**Dredd – Caspase-8, Drosophila melanogaster**

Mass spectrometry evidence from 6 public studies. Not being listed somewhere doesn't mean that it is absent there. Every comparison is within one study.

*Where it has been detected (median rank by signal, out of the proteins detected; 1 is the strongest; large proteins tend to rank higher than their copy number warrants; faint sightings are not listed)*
  midgut [#1200 of 2400 (1 study)]
  prepupa [#2600 of 6900 (1 study)]
  larva [#2300 of 5000 (1 study)]
  S2R+ cells [#2200 of 4200 (1 study)]
  head [#3100 of 5300 (1 study)]
  testis [#3400 of 5700 (1 study)]

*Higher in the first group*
  P. entomophila infection (6 h) vs uninfected, in dissected guts of adult male Drosophila melanogaster: 1.6x (n=5)
  P. entomophila infection (16 h) vs uninfected, in dissected guts of adult female Drosophila melanogaster: 2.1x (n=5)